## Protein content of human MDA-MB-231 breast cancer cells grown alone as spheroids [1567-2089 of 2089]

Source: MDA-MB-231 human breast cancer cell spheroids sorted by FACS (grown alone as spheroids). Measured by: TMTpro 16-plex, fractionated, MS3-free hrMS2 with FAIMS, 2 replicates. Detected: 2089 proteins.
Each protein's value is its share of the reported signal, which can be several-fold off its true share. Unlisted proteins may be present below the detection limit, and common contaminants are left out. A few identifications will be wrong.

rank,gene name,protein,amount (ppm)
1567,SNRPA1,U2 small nuclear ribonucleoprotein A',50
1568,AASDHPPT,L-aminoadipate-semialdehyde dehydrogenase-phosphopantetheinyl transferase,50
1569,CDK9,Cyclin-dependent kinase 9,50
1570,NPEPL1,Probable aminopeptidase NPEPL1,50
1571,PFKM,"ATP-dependent 6-phosphofructokinase, muscle type",50
1572,HTATSF1,17S U2 SnRNP complex component HTATSF1,50
1573,INTS9,Integrator complex subunit 9,50
1574,SCFD1,Sec1 family domain-containing protein 1,49
1575,NUP133,Nuclear pore complex protein Nup133,49
1576,PMVK,Phosphomevalonate kinase,49
1577,RAD21,Double-strand-break repair protein rad21 homolog,49
1578,ZMAT2,Zinc finger matrin-type protein 2,49
1579,LAMP2,Lysosome-associated membrane glycoprotein 2,48
1580,MAPRE3,Microtubule-associated protein RP/EB family member 3,48
1581,DAXX,Death domain-associated protein 6,48
1582,NOC4L,Nucleolar complex protein 4 homolog,48
1583,CPSF7,Cleavage and polyadenylation specificity factor subunit 7,48
1584,ZCCHC8,Zinc finger CCHC domain-containing protein 8,48
1585,LGALSL,Galectin-related protein,48
1586,PCNP,PEST proteolytic signal-containing nuclear protein,48
1587,ATXN10,Ataxin-10,48
1588,RRAGD,Ras-related GTP-binding protein D,48
1589,TMEM165,Putative divalent cation/proton antiporter TMEM165,48
1590,FUCA2,Plasma alpha-L-fucosidase,47
1591,NECAP2,Adaptin ear-binding coat-associated protein 2,47
1592,RBM10,RNA-binding protein 10,47
1593,PURA,Transcriptional activator protein Pur-alpha,47
1594,RPS20,Small ribosomal subunit protein uS10,47
1595,LYPLA1,Acyl-protein thioesterase 1,47
1596,DDX27,Probable ATP-dependent RNA helicase DDX27,47
1597,KLC2,Kinesin light chain 2,47
1598,CASP7,Caspase-7,47
1599,RCC1,Regulator of chromosome condensation,47
1600,HEBP1,Heme-binding protein 1,47
1601,PES1,Pescadillo homolog,47
1602,ARFGAP1,ADP-ribosylation factor GTPase-activating protein 1,47
1603,TNPO3,Transportin-3,47
1604,PTGR1,Prostaglandin reductase 1,47
1605,DNAJC3,DnaJ homolog subfamily C member 3,46
1606,KRI1,Protein KRI1 homolog,46
1607,SCOC,Short coiled-coil protein,46
1608,SUCLA2,"Succinate--CoA ligase [ADP-forming] subunit beta, mitochondrial",46
1609,ZC3H4,Zinc finger CCCH domain-containing protein 4,46
1610,MIX23,Protein MIX23,46
1611,PSME3IP1,PSME3-interacting protein,46
1612,MBNL1,Muscleblind-like protein 1,46
1613,RAB18,Ras-related protein Rab-18,46
1614,NPC1,NPC intracellular cholesterol transporter 1,46
1615,RAB35,Ras-related protein Rab-35,46
1616,MAVS,Mitochondrial antiviral-signaling protein,46
1617,CHMP3,Charged multivesicular body protein 3,46
1618,SNX1,Sorting nexin-1,46
1619,SMC4,Structural maintenance of chromosomes protein 4,46
1620,POLR2C,DNA-directed RNA polymerase II subunit RPB3,46
1621,NAPRT,Nicotinate phosphoribosyltransferase,46
1622,RANBP1,Ran-specific GTPase-activating protein,45
1623,LUC7L,Putative RNA-binding protein Luc7-like 1,45
1624,HSBP1,Heat shock factor-binding protein 1,45
1625,NUP54,Nucleoporin p54,45
1626,PLPBP,Pyridoxal phosphate homeostasis protein,45
1627,RECQL,ATP-dependent DNA helicase Q1,45
1628,BCAM,Basal cell adhesion molecule,45
1629,GCHFR,GTP cyclohydrolase 1 feedback regulatory protein,45
1630,RABAC1,Prenylated Rab acceptor protein 1,45
1631,ANXA7,Annexin A7,44
1632,RANBP9,Ran-binding protein 9,44
1633,INF2,Inverted formin-2,44
1634,COG6,Conserved oligomeric Golgi complex subunit 6,44
1635,VPS11,Vacuolar protein sorting-associated protein 11 homolog,44
1636,MPRIP,Myosin phosphatase Rho-interacting protein,44
1637,SPAG9,C-Jun-amino-terminal kinase-interacting protein 4,44
1638,CNPY2,Protein canopy homolog 2,44
1639,PPP1R9A,Neurabin-1,43
1640,SNRPC,U1 small nuclear ribonucleoprotein C,43
1641,AP3D1,AP-3 complex subunit delta-1,43
1642,LARP1,La-related protein 1,43
1643,DNAJA2,DnaJ homolog subfamily A member 2,43
1644,GYG1,Glycogenin-1,43
1645,RANBP3,Ran-binding protein 3,43
1646,CLU,Clusterin,43
1647,DKC1,H/ACA ribonucleoprotein complex subunit DKC1,42
1648,NDUFV1,"NADH dehydrogenase [ubiquinone] flavoprotein 1, mitochondrial",42
1649,MCMBP,Mini-chromosome maintenance complex-binding protein,42
1650,RPS27L,Ribosomal protein eS27-like,42
1651,BCAR1,Breast cancer anti-estrogen resistance protein 1,42
1652,NUDT16,U8 snoRNA-decapping enzyme,42
1653,MVK,Mevalonate kinase,42
1654,EDC4,Enhancer of mRNA-decapping protein 4,42
1655,COPS3,COP9 signalosome complex subunit 3,42
1656,PAF1,RNA polymerase II-associated factor 1 homolog,42
1657,BAIAP2L1,BAR/IMD domain-containing adapter protein 2-like 1,42
1658,NOP56,Nucleolar protein 56,42
1659,NCKAP1,Nck-associated protein 1,42
1660,IK,Protein Red,41
1661,H1-5,Histone H1.5,41
1662,PCYT1B,Choline-phosphate cytidylyltransferase B,41
1663,USP47,Ubiquitin carboxyl-terminal hydrolase 47,41
1664,CKAP5,Cytoskeleton-associated protein 5,41
1665,PYCR3,Pyrroline-5-carboxylate reductase 3,41
1666,GBF1,Golgi-specific brefeldin A-resistance guanine nucleotide exchange factor 1,41
1667,UBE2E1,Ubiquitin-conjugating enzyme E2 E1,41
1668,TRIP6,Thyroid receptor-interacting protein 6,41
1669,EIF2B5,Translation initiation factor eIF2B subunit epsilon,41
1670,HMBS,Porphobilinogen deaminase,41
1671,TIMM10B,Mitochondrial import inner membrane translocase subunit Tim10 B,41
1672,GFM1,"Elongation factor G, mitochondrial",41
1673,HMGA1,High mobility group protein HMG-I/HMG-Y,40
1674,BID,BH3-interacting domain death agonist,40
1675,COPG2,Coatomer subunit gamma-2,40
1676,ZC3H15,Zinc finger CCCH domain-containing protein 15,40
1677,FIS1,Mitochondrial fission 1 protein,40
1678,PKP2,Plakophilin-2,40
1679,BTF3,Transcription factor BTF3,40
1680,MTA1,Metastasis-associated protein MTA1,40
1681,CD2BP2,CD2 antigen cytoplasmic tail-binding protein 2,40
1682,IRF2BP2,Interferon regulatory factor 2-binding protein 2,40
1683,DCUN1D1,DCN1-like protein 1,40
1684,KRR1,KRR1 small subunit processome component homolog,40
1685,UAP1L1,UDP-N-acetylhexosamine pyrophosphorylase-like protein 1,40
1686,PQBP1,Polyglutamine-binding protein 1,40
1687,CD99L2,CD99 antigen-like protein 2,39
1688,EPHA2,Ephrin type-A receptor 2,39
1689,VAMP3,Vesicle-associated membrane protein 3,39
1690,PITRM1,"Presequence protease, mitochondrial",39
1691,ABHD14B,Putative protein-lysine deacylase ABHD14B,39
1692,TM9SF4,Transmembrane 9 superfamily member 4,39
1693,NUBP1,Cytosolic Fe-S cluster assembly factor NUBP1,38
1694,PPT1,Palmitoyl-protein thioesterase 1,38
1695,PRPF38A,Pre-mRNA-splicing factor 38A,38
1696,COPS2,COP9 signalosome complex subunit 2,38
1697,SORD,Sorbitol dehydrogenase,38
1698,APPL1,DCC-interacting protein 13-alpha,38
1699,PEG10,Retrotransposon-derived protein PEG10,38
1700,ECPAS,Proteasome adapter and scaffold protein ECM29,38
1701,ADIRF,Adipogenesis regulatory factor,38
1702,SPRYD7,SPRY domain-containing protein 7,37
1703,MRPS31,Small ribosomal subunit protein mS31,37
1704,IRS1,Insulin receptor substrate 1,37
1705,DCTN3,Dynactin subunit 3,37
1706,NIPSNAP1,Protein NipSnap homolog 1,37
1707,FOXK1,Forkhead box protein K1,37
1708,NOP58,Nucleolar protein 58,37
1709,RFC4,Replication factor C subunit 4,37
1710,MLPH,Melanophilin,37
1711,BCAS2,Pre-mRNA-splicing factor SPF27,37
1712,HAGH,"Hydroxyacylglutathione hydrolase, mitochondrial",37
1713,DST,Dystonin,36
1714,ETHE1,"Persulfide dioxygenase ETHE1, mitochondrial",36
1715,FTO,Alpha-ketoglutarate-dependent dioxygenase FTO,36
1716,STK39,STE20/SPS1-related proline-alanine-rich protein kinase,36
1717,BCCIP,BRCA2 and CDKN1A-interacting protein,36
1718,APIP,Methylthioribulose-1-phosphate dehydratase,36
1719,RAVER1,Ribonucleoprotein PTB-binding 1,36
1720,DR1,Protein Dr1,35
1721,ABHD11,sn-1-specific diacylglycerol lipase ABHD11,35
1722,NDUFS8,"NADH dehydrogenase [ubiquinone] iron-sulfur protein 8, mitochondrial",35
1723,DNASE2,Deoxyribonuclease-2-alpha,35
1724,COX4I1,"Cytochrome c oxidase subunit 4 isoform 1, mitochondrial",35
1725,RBM47,RNA-binding protein 47,35
1726,GIPC1,PDZ domain-containing protein GIPC1,35
1727,TRMT10C,tRNA methyltransferase 10 homolog C,35
1728,NIFK,MKI67 FHA domain-interacting nucleolar phosphoprotein,35
1729,MRI1,Methylthioribose-1-phosphate isomerase,35
1730,ARMC6,Armadillo repeat-containing protein 6,35
1731,GNAI3,Guanine nucleotide-binding protein G(i) subunit alpha-3,35
1732,NIBAN1,Protein Niban 1,35
1733,HTN1,Histatin-1,35
1734,PRPF6,Pre-mRNA-processing factor 6,35
1735,PPIG,Peptidyl-prolyl cis-trans isomerase G,35
1736,SH3KBP1,SH3 domain-containing kinase-binding protein 1,35
1737,HAT1,Histone acetyltransferase type B catalytic subunit,34
1738,BLOC1S2,Biogenesis of lysosome-related organelles complex 1 subunit 2,34
1739,TSFM,"Elongation factor Ts, mitochondrial",34
1740,NCK1,SH2/SH3 adapter protein NCK1,34
1741,TOLLIP,Toll-interacting protein,34
1742,EPN1,Epsin-1,34
1743,ENY2,Transcription and mRNA export factor ENY2,34
1744,GMPPB,Mannose-1-phosphate guanylyltransferase catalytic subunit beta,34
1745,PNPT1,"Polyribonucleotide nucleotidyltransferase 1, mitochondrial",34
1746,SNRNP27,U4/U6.U5 small nuclear ribonucleoprotein 27 kDa protein,34
1747,EXOSC8,Exosome complex component RRP43,34
1748,POLR2E,"DNA-directed RNA polymerases I, II, and III subunit RPABC1",33
1749,AKR7A2,Aflatoxin B1 aldehyde reductase member 2,33
1750,DNAJC8,DnaJ homolog subfamily C member 8,33
1751,TNS4,Tensin-4,33
1752,STXBP2,Syntaxin-binding protein 2,33
1753,CDK11B,Cyclin-dependent kinase 11B,33
1754,TBL1XR1,F-box-like/WD repeat-containing protein TBL1XR1,33
1755,AIMP2,Aminoacyl tRNA synthase complex-interacting multifunctional protein 2,33
1756,M6PR,Cation-dependent mannose-6-phosphate receptor,33
1757,IWS1,Protein IWS1 homolog,33
1758,HEXIM1,Protein HEXIM1,32
1759,RPN2,Dolichyl-diphosphooligosaccharide--protein glycosyltransferase subunit 2,32
1760,RSU1,Ras suppressor protein 1,32
1761,LYPLA2,Acyl-protein thioesterase 2,32
1762,COPS6,COP9 signalosome complex subunit 6,32
1763,PPP4C,Serine/threonine-protein phosphatase 4 catalytic subunit,32
1764,POLR2D,DNA-directed RNA polymerase II subunit RPB4,32
1765,CEP41,Centrosomal protein of 41 kDa,32
1766,CLPP,"ATP-dependent Clp protease proteolytic subunit, mitochondrial",32
1767,MPHOSPH10,U3 small nucleolar ribonucleoprotein protein MPP10,32
1768,CUL1,Cullin-1,32
1769,TSSC4,U5 small nuclear ribonucleoprotein TSSC4,31
1770,CALCOCO2,Calcium-binding and coiled-coil domain-containing protein 2,31
1771,NELFCD,Negative elongation factor C/D,31
1772,F3,Tissue factor,31
1773,UNC13D,Protein unc-13 homolog D,31
1774,IKBKG,NF-kappa-B essential modulator,31
1775,REXO2,"Oligoribonuclease, mitochondrial",31
1776,MTX2,Metaxin-2,31
1777,RIC8A,Chaperone Ric-8A,31
1778,VPS45,Vacuolar protein sorting-associated protein 45,31
1779,CDK2,Cyclin-dependent kinase 2,31
1780,GEMIN5,Gem-associated protein 5,30
1781,USP8,Ubiquitin carboxyl-terminal hydrolase 8,30
1782,SLC3A2,Amino acid transporter heavy chain SLC3A2,30
1783,PGAM5,"Serine/threonine-protein phosphatase PGAM5, mitochondrial",30
1784,CDC5L,Cell division cycle 5-like protein,30
1785,CCDC97,Coiled-coil domain-containing protein 97,30
1786,CSNK2B,Casein kinase II subunit beta,30
1787,ABHD10,"Palmitoyl-protein thioesterase ABHD10, mitochondrial",30
1788,EGFR,Epidermal growth factor receptor,30
1789,GEMIN6,Gem-associated protein 6,30
1790,TBCC,Tubulin-specific chaperone C,30
1791,FNBP1L,Formin-binding protein 1-like,30
1792,MRPL4,Large ribosomal subunit protein uL4m,29
1793,AP1G2,AP-1 complex subunit gamma-like 2,29
1794,PLCG1,"1-phosphatidylinositol 4,5-bisphosphate phosphodiesterase gamma-1",29
1795,VDAC3,Non-selective voltage-gated ion channel VDAC3,29
1796,AAMP,Angio-associated migratory cell protein,29
1797,EIF1,Eukaryotic translation initiation factor 1,29
1798,ACOX3,Peroxisomal acyl-coenzyme A oxidase 3,29
1799,ATP6V1G1,V-type proton ATPase subunit G 1,29
1800,DTD1,D-aminoacyl-tRNA deacylase 1,29
1801,CSNK1A1,Casein kinase I isoform alpha,29
1802,SUPT5H,Transcription elongation factor SPT5,29
1803,GBA1,Lysosomal acid glucosylceramidase,29
1804,UROD,Uroporphyrinogen decarboxylase,29
1805,SYNRG,Synergin gamma,29
1806,STAM,Signal transducing adapter molecule 1,29
1807,CNPY3,Protein canopy homolog 3,29
1808,FIP1L1,Pre-mRNA 3'-end-processing factor FIP1,28
1809,NUP188,Nucleoporin NUP188,28
1810,ATP6V0D1,V-type proton ATPase subunit d 1,28
1811,COMMD9,COMM domain-containing protein 9,28
1812,SMNDC1,Survival of motor neuron-related-splicing factor 30,28
1813,CUL3,Cullin-3,28
1814,PRIM1,DNA primase small subunit,28
1815,TXLNA,Alpha-taxilin,28
1816,GET4,Golgi to ER traffic protein 4 homolog,28
1817,SRP19,Signal recognition particle 19 kDa protein,28
1818,RSL1D1,Ribosomal L1 domain-containing protein 1,28
1819,PYM1,Partner of Y14 and mago,28
1820,ACSS1,"Acetyl-coenzyme A synthetase 2-like, mitochondrial",28
1821,ATL3,Atlastin-3,28
1822,SNRPB2,U2 small nuclear ribonucleoprotein B'',28
1823,TBC1D15,TBC1 domain family member 15,27
1824,YKT6,Synaptobrevin homolog YKT6,27
1825,CYB5R1,NADH-cytochrome b5 reductase 1,27
1826,RABEP1,Rab GTPase-binding effector protein 1,27
1827,EMC1,ER membrane protein complex subunit 1,27
1828,ADRM1,Proteasomal ubiquitin receptor ADRM1,27
1829,KPNA6,Importin subunit alpha-7,27
1830,FUCA1,Tissue alpha-L-fucosidase,27
1831,CCDC50,Coiled-coil domain-containing protein 50,27
1832,CUL4B,Cullin-4B,27
1833,ELP1,Elongator complex protein 1,26
1834,PPP1R13L,RelA-associated inhibitor,26
1835,PAPSS1,Bifunctional 3'-phosphoadenosine 5'-phosphosulfate synthase 1,26
1836,ADPGK,ADP-dependent glucokinase,26
1837,PTRHD1,Putative peptidyl-tRNA hydrolase PTRHD1,26
1838,INPP1,Inositol polyphosphate 1-phosphatase,26
1839,VTA1,Vacuolar protein sorting-associated protein VTA1 homolog,26
1840,TRAPPC12,Trafficking protein particle complex subunit 12,26
1841,ATF7IP,Activating transcription factor 7-interacting protein 1,26
1842,PGM3,Phosphoacetylglucosamine mutase,26
1843,MRPL39,Large ribosomal subunit protein mL39,26
1844,VPS13C,Intermembrane lipid transfer protein VPS13C,26
1845,DDOST,Dolichyl-diphosphooligosaccharide--protein glycosyltransferase 48 kDa subunit,26
1846,LMAN2,Vesicular integral-membrane protein VIP36,26
1847,ZC3HAV1,Zinc finger CCCH-type antiviral protein 1,25
1848,TRIR,Telomerase RNA component interacting RNase,25
1849,EMG1,Ribosomal RNA small subunit methyltransferase NEP1,25
1850,TBC1D13,TBC1 domain family member 13,25
1851,JCHAIN,Immunoglobulin J chain,25
1852,SETD1A,Histone-lysine N-methyltransferase SETD1A,25
1853,DPP7,Dipeptidyl peptidase 2,25
1854,CLIC3,Chloride intracellular channel protein 3,25
1855,EPS8L2,Epidermal growth factor receptor kinase substrate 8-like protein 2,25
1856,PDLIM7,PDZ and LIM domain protein 7,25
1857,TUBG1,Tubulin gamma-1 chain,25
1858,SEPHS1,"Selenide, water dikinase 1",25
1859,CGN,Cingulin,25
1860,PLAT,Tissue-type plasminogen activator,25
1861,CYP51A1,Lanosterol 14-alpha demethylase,25
1862,TP53RK,EKC/KEOPS complex subunit TP53RK,25
1863,BOLA3,BolA-like protein 3,25
1864,WASL,Actin nucleation-promoting factor WASL,25
1865,ACOT8,Acyl-coenzyme A thioesterase 8,24
1866,HSPBP1,Hsp70-binding protein 1,24
1867,MON2,Protein MON2 homolog,24
1868,DAP3,Small ribosomal subunit protein mS29,24
1869,AACS,Acetoacetyl-CoA synthetase,24
1870,NSUN2,RNA cytosine C(5)-methyltransferase NSUN2,24
1871,ADD1,Alpha-adducin,24
1872,CTNNB1,Catenin beta-1,24
1873,GMPPA,Mannose-1-phosphate guanylyltransferase regulatory subunit alpha,24
1874,COIL,Coilin,24
1875,GLS,"Glutaminase kidney isoform, mitochondrial",24
1876,PWP1,Periodic tryptophan protein 1 homolog,23
1877,PRKCD,Protein kinase C delta type,23
1878,CTSH,Pro-cathepsin H,23
1879,EXOC5,Exocyst complex component 5,23
1880,DERA,Deoxyribose-phosphate aldolase,23
1881,NDUFA2,NADH dehydrogenase [ubiquinone] 1 alpha subcomplex subunit 2,23
1882,THOC7,THO complex subunit 7,23
1883,BTF3L4,Transcription factor BTF3 homolog 4,23
1884,LAMB2,Laminin subunit beta-2,23
1885,ATP6V1H,V-type proton ATPase subunit H,23
1886,TRAPPC4,Trafficking protein particle complex subunit 4,23
1887,GBP2,Guanylate-binding protein 2,22
1888,SLC4A1AP,Kanadaptin,22
1889,STOM,Stomatin,22
1890,ATP5F1D,"ATP synthase F(1) complex subunit delta, mitochondrial",22
1891,MANBA,Beta-mannosidase,22
1892,SACS,Sacsin,22
1893,PAWR,PRKC apoptosis WT1 regulator protein,22
1894,ERLIN2,Erlin-2,22
1895,ITGAV,Integrin alpha-V,22
1896,NUDT2,Bis(5'-nucleosyl)-tetraphosphatase [asymmetrical],22
1897,SCAF4,SR-related and CTD-associated factor 4,22
1898,PTPN1,Tyrosine-protein phosphatase non-receptor type 1,22
1899,POLR2J,DNA-directed RNA polymerase II subunit RPB11-a,22
1900,AARSD1,Alanyl-tRNA editing protein Aarsd1,22
1901,CRK,Adapter molecule crk,22
1902,METAP2,Methionine aminopeptidase 2,22
1903,NRP1,Neuropilin-1,22
1904,RPP25,Ribonuclease P protein subunit p25,22
1905,TSG101,Tumor susceptibility gene 101 protein,21
1906,CLIC6,Chloride intracellular channel protein 6,21
1907,CDC34,Ubiquitin-conjugating enzyme E2 R1,21
1908,MRPL50,Large ribosomal subunit protein mL50,21
1909,TOP2A,DNA topoisomerase 2-alpha,21
1910,ARL8B,ADP-ribosylation factor-like protein 8B,21
1911,HIBCH,"3-hydroxyisobutyryl-CoA hydrolase, mitochondrial",21
1912,CCDC124,Coiled-coil domain-containing protein 124,21
1913,PHPT1,14 kDa phosphohistidine phosphatase,21
1914,CIAPIN1,Anamorsin,21
1915,STAT6,Signal transducer and activator of transcription 6,21
1916,ECM1,Extracellular matrix protein 1,20
1917,CIAO1,Probable cytosolic iron-sulfur protein assembly protein CIAO1,20
1918,CYP27A1,"Sterol 26-hydroxylase, mitochondrial",20
1919,TRADD,Tumor necrosis factor receptor type 1-associated DEATH domain protein,20
1920,RPN1,Dolichyl-diphosphooligosaccharide--protein glycosyltransferase subunit 1,20
1921,AQR,RNA helicase aquarius,20
1922,PURB,Transcriptional regulator protein Pur-beta,20
1923,BASP1,Brain acid soluble protein 1,20
1924,C8orf82,UPF0598 protein C8orf82,20
1925,SNAP29,Synaptosomal-associated protein 29,20
1926,TBC1D9B,TBC1 domain family member 9B,20
1927,FHIP2A,FHF complex subunit HOOK interacting protein 2A,20
1928,LACTB,"Serine beta-lactamase-like protein LACTB, mitochondrial",20
1929,METAP1,Methionine aminopeptidase 1,20
1930,POLR2A,DNA-directed RNA polymerase II subunit RPB1,20
1931,GAPVD1,GTPase-activating protein and VPS9 domain-containing protein 1,20
1932,ARFGEF3,Brefeldin A-inhibited guanine nucleotide-exchange protein 3,20
1933,C1orf198,Uncharacterized protein C1orf198,20
1934,WDHD1,WD repeat and HMG-box DNA-binding protein 1,19
1935,CD81,CD81 antigen,19
1936,PRPS2,Ribose-phosphate pyrophosphokinase 2,19
1937,THOC1,THO complex subunit 1,19
1938,CERT1,Ceramide transfer protein,19
1939,NHLRC2,NHL repeat-containing protein 2,19
1940,AKAP8,A-kinase anchor protein 8,19
1941,DPH5,Diphthine methyl ester synthase,19
1942,VAV2,Guanine nucleotide exchange factor VAV2,19
1943,TSNAX,Translin-associated protein X,19
1944,ATP2B1,Plasma membrane calcium-transporting ATPase 1,19
1945,PGP,Glycerol-3-phosphate phosphatase,19
1946,SRP68,Signal recognition particle subunit SRP68,18
1947,ARFRP1,ADP-ribosylation factor-related protein 1,18
1948,HECTD1,E3 ubiquitin-protein ligase HECTD1,18
1949,CAPS,Calcyphosin,18
1950,RO60,RNA-binding protein RO60,18
1951,HSPA13,Heat shock 70 kDa protein 13,18
1952,PTPRF,Receptor-type tyrosine-protein phosphatase F,18
1953,TRMT112,Multifunctional methyltransferase subunit TRM112-like protein,18
1954,TWF2,Twinfilin-2,18
1955,USP10,Ubiquitin carboxyl-terminal hydrolase 10,18
1956,ARHGAP35,Rho GTPase-activating protein 35,18
1957,MMTAG2,Multiple myeloma tumor-associated protein 2,18
1958,ARL6IP4,ADP-ribosylation factor-like protein 6-interacting protein 4,18
1959,INPP5K,Inositol polyphosphate 5-phosphatase K,18
1960,NOSIP,Nitric oxide synthase-interacting protein,18
1961,GRK2,Beta-adrenergic receptor kinase 1,18
1962,NUP43,Nucleoporin Nup43,18
1963,PSPH,Phosphoserine phosphatase,18
1964,MRPL40,Large ribosomal subunit protein mL40,18
1965,MRPS17,Small ribosomal subunit protein uS17m,17
1966,CMC1,COX assembly mitochondrial protein homolog,17
1967,TMF1,TATA element modulatory factor,17
1968,IDUA,Alpha-L-iduronidase,17
1969,VIPAS39,Spermatogenesis-defective protein 39 homolog,17
1970,RBCK1,RanBP-type and C3HC4-type zinc finger-containing protein 1,17
1971,SELENOF,Selenoprotein F,17
1972,TMEM263,Transmembrane protein 263,17
1973,METTL3,N(6)-adenosine-methyltransferase catalytic subunit METTL3,17
1974,COG7,Conserved oligomeric Golgi complex subunit 7,17
1975,ITM2B,Integral membrane protein 2B,17
1976,C1orf50,Uncharacterized protein C1orf50,17
1977,SEH1L,Nucleoporin SEH1,17
1978,ASH2L,Set1/Ash2 histone methyltransferase complex subunit ASH2,17
1979,GTF2H2,General transcription factor IIH subunit 2,17
1980,ZNF777,Zinc finger protein 777,17
1981,PROZ,Vitamin K-dependent protein Z,17
1982,UBE4A,Ubiquitin conjugation factor E4 A,17
1983,SLC25A3,Solute carrier family 25 member 3,17
1984,MAN2B1,Lysosomal alpha-mannosidase,17
1985,TMT1A,Thiol S-methyltransferase TMT1A,17
1986,EIF4EBP1,Eukaryotic translation initiation factor 4E-binding protein 1,17
1987,NOL3,Nucleolar protein 3,17
1988,SETDB1,Histone-lysine N-methyltransferase SETDB1,17
1989,MRPL13,Large ribosomal subunit protein uL13m,16
1990,SCYL2,SCY1-like protein 2,16
1991,SGSH,N-sulphoglucosamine sulphohydrolase,16
1992,SYTL4,Synaptotagmin-like protein 4,16
1993,UBL4A,Ubiquitin-like protein 4A,16
1994,ARFGEF1,Brefeldin A-inhibited guanine nucleotide-exchange protein 1,16
1995,ELP2,Elongator complex protein 2,16
1996,RPS6KB1,Ribosomal protein S6 kinase beta-1,16
1997,CDC42BPA,Serine/threonine-protein kinase MRCK alpha,16
1998,CDC73,Parafibromin,16
1999,FAM98B,Protein FAM98B,16
2000,TPD52L1,Tumor protein D53,16
2001,NCAPG,Condensin complex subunit 3,16
2002,AP1M2,AP-1 complex subunit mu-2,16
2003,GNPAT,Dihydroxyacetone phosphate acyltransferase,16
2004,CDC42EP4,Cdc42 effector protein 4,16
2005,PCMT1,Protein-L-isoaspartate(D-aspartate) O-methyltransferase,16
2006,CSTF2,Cleavage stimulation factor subunit 2,16
2007,HDDC2,5'-deoxynucleotidase HDDC2,15
2008,ZNF207,BUB3-interacting and GLEBS motif-containing protein ZNF207,15
2009,GCA,Grancalcin,15
2010,PRKRA,Interferon-inducible double-stranded RNA-dependent protein kinase activator A,15
2011,MISP,Mitotic interactor and substrate of PLK1,15
2012,RAP2A,Ras-related protein Rap-2a,15
2013,SUGP2,SURP and G-patch domain-containing protein 2,15
2014,OSBPL3,Oxysterol-binding protein-related protein 3,15
2015,MCM5,DNA replication licensing factor MCM5,15
2016,RBM4B,RNA-binding protein 4B,15
2017,LSM5,U6 snRNA-associated Sm-like protein LSm5,15
2018,CAVIN2,Caveolae-associated protein 2,15
2019,SCAMP3,Secretory carrier-associated membrane protein 3,15
2020,GOLGB1,Golgin subfamily B member 1,15
2021,SCAMP2,Secretory carrier-associated membrane protein 2,15
2022,UBE2V2,Ubiquitin-conjugating enzyme E2 variant 2,15
2023,TRIM26,Tripartite motif-containing protein 26,15
2024,GTF3C1,General transcription factor 3C polypeptide 1,15
2025,OSBPL2,Oxysterol-binding protein-related protein 2,14
2026,EHMT2,Histone-lysine N-methyltransferase EHMT2,14
2027,SUDS3,Sin3 histone deacetylase corepressor complex component SDS3,14
2028,TRIM27,Zinc finger protein RFP,14
2029,FYCO1,FYVE and coiled-coil domain-containing protein 1,14
2030,HACD3,Very-long-chain (3R)-3-hydroxyacyl-CoA dehydratase 3,14
2031,RPAP3,RNA polymerase II-associated protein 3,14
2032,RNF213,E3 ubiquitin-protein ligase RNF213,14
2033,TRIP11,Thyroid receptor-interacting protein 11,13
2034,BAX,Apoptosis regulator BAX,13
2035,TERF2IP,Telomeric repeat-binding factor 2-interacting protein 1,13
2036,ATP6V1F,V-type proton ATPase subunit F,13
2037,HNRNPLL,Heterogeneous nuclear ribonucleoprotein L-like,13
2038,EEF1E1,Eukaryotic translation elongation factor 1 epsilon-1,13
2039,INTS1,Integrator complex subunit 1,13
2040,ANKHD1,Ankyrin repeat and KH domain-containing protein 1,13
2041,COA7,Cytochrome c oxidase assembly factor 7,13
2042,CKAP4,Cytoskeleton-associated protein 4,13
2043,HDHD3,Haloacid dehalogenase-like hydrolase domain-containing protein 3,13
2044,PYCARD,Apoptosis-associated speck-like protein containing a CARD,13
2045,NELFE,Negative elongation factor E,12
2046,EPB41L2,Band 4.1-like protein 2,12
2047,CASP8,Caspase-8,12
2048,DRG1,Developmentally-regulated GTP-binding protein 1,12
2049,VPS25,Vacuolar protein-sorting-associated protein 25,12
2050,PACS1,Phosphofurin acidic cluster sorting protein 1,12
2051,GSDMD,Gasdermin-D,12
2052,DUSP4,Dual specificity protein phosphatase 4,12
2053,STAG2,Cohesin subunit SA-2,12
2054,POLR2I,DNA-directed RNA polymerase II subunit RPB9,12
2055,NAGLU,Alpha-N-acetylglucosaminidase,12
2056,ZPR1,Zinc finger protein ZPR1,11
2057,XPO7,Exportin-7,11
2058,PWP2,Periodic tryptophan protein 2 homolog,11
2059,TACSTD2,Tumor-associated calcium signal transducer 2,11
2060,KLC4,Kinesin light chain 4,11
2061,ATP6V0A1,V-type proton ATPase 116 kDa subunit a 1,11
2062,NR2C2AP,Nuclear receptor 2C2-associated protein,11
2063,RAB5B,Ras-related protein Rab-5B,11
2064,PRXL2A,Peroxiredoxin-like 2A,11
2065,FLYWCH2,FLYWCH family member 2,11
2066,SLAIN2,SLAIN motif-containing protein 2,10
2067,HIP1R,Huntingtin-interacting protein 1-related protein,10
2068,PKN2,Serine/threonine-protein kinase N2,10
2069,ATP2A2,Sarcoplasmic/endoplasmic reticulum calcium ATPase 2,10
2070,POLR3C,DNA-directed RNA polymerase III subunit RPC3,10
2071,LAMA5,Laminin subunit alpha-5,9.9
2072,DBR1,Lariat debranching enzyme,9.9
2073,GLTP,Glycolipid transfer protein,9.9
2074,EML2,Echinoderm microtubule-associated protein-like 2,9.8
2075,ANXA4,Annexin A4,9.8
2076,TLE1,Transducin-like enhancer protein 1,9.3
2077,DSG2,Desmoglein-2,9.3
2078,UTP14A,U3 small nucleolar RNA-associated protein 14 homolog A,9.2
2079,ITGB5,Integrin beta-5,9.1
2080,MRPS12,Small ribosomal subunit protein uS12m,8.9
2081,TMEM106B,Transmembrane protein 106B,8.7
2082,NHERF2,Na(+)/H(+) exchange regulatory cofactor NHE-RF2,8.6
2083,CWC15,Spliceosome-associated protein CWC15 homolog,8.5
2084,NCDN,Neurochondrin,8.3
2085,EIPR1,EARP and GARP complex-interacting protein 1,7.8
2086,TOM1L2,TOM1-like protein 2,7.6
2087,CLPB,Mitochondrial disaggregase,7
2088,SMG9,Nonsense-mediated mRNA decay factor SMG9,6.8
2089,NFATC2IP,NFATC2-interacting protein,6